## Chlorocebus sabaeus PPP1CB – Serine/threonine-protein phosphatase [A0A0D9RE27]

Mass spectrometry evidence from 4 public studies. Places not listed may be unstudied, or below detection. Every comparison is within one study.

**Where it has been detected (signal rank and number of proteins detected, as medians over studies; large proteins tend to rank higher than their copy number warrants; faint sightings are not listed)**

- COS-7 cells: rank 690 of 7900 (1 study)
- Vero E6 cells: rank 1300 of 5100 (2 studies, 800 to 1800)
- Vero E6 cells (Chlorocebus sabaeus with Severe acute respiratory syndrome coronavirus 2): rank 1700 of 4400 (3 studies, 780 to 1900)